RPS3 (Small ribosomal subunit protein uS3), Canis lupus

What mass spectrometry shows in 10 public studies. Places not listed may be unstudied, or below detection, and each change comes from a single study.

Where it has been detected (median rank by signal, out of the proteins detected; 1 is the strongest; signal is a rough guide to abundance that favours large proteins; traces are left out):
SI-6 cells (Canis lupus familiaris with Influenza A virus); no. 85 of 1300 (1 study)
MDCK cells; no. 68 of 690 (2 studies, 59 to 76)
MDCK cells (Canis lupus familiaris with Influenza A virus); no. 97 of 1300 (1 study)
endothelial colony-forming cells; no. 240 of 7200 (1 study)
mammary tumor; no. 250 of 2000 (1 study)

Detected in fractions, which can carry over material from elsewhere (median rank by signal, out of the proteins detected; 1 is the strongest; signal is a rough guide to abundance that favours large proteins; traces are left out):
dog uterine stromal cells, extracellular vesicles; no. 100 of 2200 (1 study)
adipose-derived mesenchymal stem cells, culture medium; no. 96 of 580 (2 studies, 76 to 120)
MDCK cells, extracellular vesicles; no. 180 of 780 (1 study)

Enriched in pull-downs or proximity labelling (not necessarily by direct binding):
streptavidin pull-downs of APEX2 proximity-labelled proteins from MDCK-II cells; Pals1-APEX2-EGFP (0 min) vs NES-APEX2 control: 2.4x (n=4)